# Fcer1g (High affinity immunoglobulin epsilon receptor subunit gamma), Rattus norvegicus

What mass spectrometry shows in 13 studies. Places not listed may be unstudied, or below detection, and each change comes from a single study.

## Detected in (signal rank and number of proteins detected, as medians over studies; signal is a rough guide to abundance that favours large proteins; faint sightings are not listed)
NR8383 cells: rank 260 of 6000 (1 study)
cerebral cortex: rank 340 of 3900 (1 study)
spleen: rank 400 of 2600 (1 study)
blood: rank 390 of 1400 (1 study)
glomerulus: rank 1200 of 6200 (1 study)
kidney tubules: rank 1500 of 5900 (1 study)
liver: rank 2200 of 5900 (2 studies, 1700 to 2700)
kidney: rank 2000 of 2900 (3 studies, 1500 to 2100)
lung: rank 3200 of 6400 (2 studies, 1200 to 5300)
hippocampus: rank 5600 of 8500 (2 studies, 5100 to 6200)

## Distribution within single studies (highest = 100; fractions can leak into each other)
spleen 100, lung 20, kidney 7, liver 5, down to testis 2
microvascular fragment spheroids 100, angiotumoroids 31

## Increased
hippocampus of young (1.5-month-old) male rats | NHE6 knockout vs wild type | 1.4-fold (n=7)
hippocampus of 8.5-month-old male rats | NHE6 knockout vs wild type | 2-fold (n=7)

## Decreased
angiotumoroids of primary rat breast tumor cells co-cultured with adipose-derived microvascular fragments in low-attachment culture vs spheroids of rat adipose-derived microvascular fragments grown in low-attachment culture | angiotumoroid (tumor cells plus microvascular fragments) vs microvascular fragment spheroid | 3.2-fold (n=4)

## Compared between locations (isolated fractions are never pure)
Rattus norvegicus | kidney vs lung | 2.4-fold lower (n=8, technical repeats)